== Prr27, Proline rich 27 in Rattus norvegicus [A0A8I5ZR72] ==

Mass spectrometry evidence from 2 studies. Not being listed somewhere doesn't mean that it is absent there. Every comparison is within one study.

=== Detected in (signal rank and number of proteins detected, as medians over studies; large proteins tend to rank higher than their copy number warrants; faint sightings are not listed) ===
- testis: #1500 of 4400 (2 studies, 1100 to 1800)

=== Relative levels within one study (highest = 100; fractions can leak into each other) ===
- testis 100

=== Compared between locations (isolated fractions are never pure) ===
- Rattus norvegicus | testis vs kidney | quantified only in testis (n=4)